# Macaca mulatta F11R Junctional adhesion molecule A

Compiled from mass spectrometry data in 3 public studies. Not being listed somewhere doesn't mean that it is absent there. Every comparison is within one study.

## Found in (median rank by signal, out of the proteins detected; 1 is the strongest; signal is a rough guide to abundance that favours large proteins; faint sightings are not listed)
* lung — no. 380 of 6200 (1 study)
* pituitary gland — no. 960 of 7200 (1 study)
* cecum — no. 930 of 6500 (1 study)
* pancreas — no. 830 of 5300 (1 study)
* thyroid gland — no. 830 of 5000 (1 study)
* fallopian tube — no. 990 of 6400 (1 study)
* thymus — no. 1100 of 6800 (1 study)
* liver — no. 940 of 4900 (1 study)
* seminal plasma — no. 630 of 1600 (1 study)
* spleen — no. 1300 of 6400 (1 study)
* kidney — no. 1300 of 5900 (1 study)
* stomach — no. 1300 of 6600 (1 study)
* skin of back — no. 1200 of 5300 (1 study)
* ileocecum — no. 1400 of 5300 (1 study)
* ovary — no. 1500 of 4400 (1 study)
* femoral vein — no. 1600 of 3300 (1 study)
* duodenum — no. 2100 of 5900 (1 study)
* adrenal gland — no. 2400 of 7100 (1 study)
* heart — no. 1800 of 3300 (1 study)
* hippocampus — no. 3500 of 5800 (1 study)
* frontal pole — no. 4000 of 6000 (1 study)

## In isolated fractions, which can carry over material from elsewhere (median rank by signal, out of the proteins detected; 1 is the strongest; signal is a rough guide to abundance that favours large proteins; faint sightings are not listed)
* amniotic fluid, depleted of abundant proteins — no. 370 of 1300 (1 study)